**dppD (Dipeptide ABC transporter, ATP-binding protein), Pseudomonas putida**

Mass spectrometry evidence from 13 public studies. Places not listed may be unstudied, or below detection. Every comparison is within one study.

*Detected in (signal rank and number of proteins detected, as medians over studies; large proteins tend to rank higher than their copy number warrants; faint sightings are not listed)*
  cultured cells	no. 1100 of 2000 (13 studies, middle half 970 to 1300)

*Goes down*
  engineered Pseudomonas putida KT2440 strain grown in M9 minimal medium | p-coumarate added to D-alanine and L-malate vs D-alanine and L-malate alone | 2.5-fold (n=3)
  Pseudomonas putida KT2440 strain HGL0496 cultured in M9 glucose medium | isoprenol vs no isoprenol | 2-fold (n=3)